Title: POU domain class 2-associating factor 1 (POU2AF1), Homo sapiens

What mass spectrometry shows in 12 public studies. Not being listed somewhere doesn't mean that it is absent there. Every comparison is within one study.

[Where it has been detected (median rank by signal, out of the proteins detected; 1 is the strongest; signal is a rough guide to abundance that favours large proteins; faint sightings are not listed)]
• AMO-1 cells [#1400 of 5300 (1 study)]
• OPM-2 cells [#2100 of 8100 (1 study)]
• MM.1S cells [#2600 of 6900 (4 studies, 760 to 5200)]
• LP-1 cells [#3200 of 8100 (1 study)]
• NCI-H929 cells [#3900 of 8500 (1 study)]
• JJN-3 cells [#4000 of 8400 (1 study)]
• OCI-Ly1 cells [#5300 of 7900 (1 study)]

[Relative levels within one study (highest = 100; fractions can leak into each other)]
• haematopoietic and lymphoid cancer cell lines 100, bone cancer cell lines 9, pleura cancer cell lines 9, thyroid cancer cells 8, down to autonomic ganglia cancer cell lines 3
• COG-LL-356h cells 100, MN-60 cells 93, 380 cells 89, CCRF-SB cells 62, down to MOLT-14 cells 8

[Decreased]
• EBV infection (2 days) vs uninfected — primary B cells isolated from human peripheral blood and cultured — 1.5x (n=3)
• CTL019 CAR-T cells (3 days) vs no CAR-T cells, non-targeting control — human JeKo-1 mantle cell lymphoma cells with CRISPR activation — 2.5x (n=3)
• E14 (1 µM, 18 h) vs DMSO — human MM.1S multiple myeloma cells — 2.3x (n=4)

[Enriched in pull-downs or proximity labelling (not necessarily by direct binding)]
• probe BG137 pull-down vs control beads — streptavidin bead pull-downs from lysate of human INA-6 myeloma cells — 19x (n=3)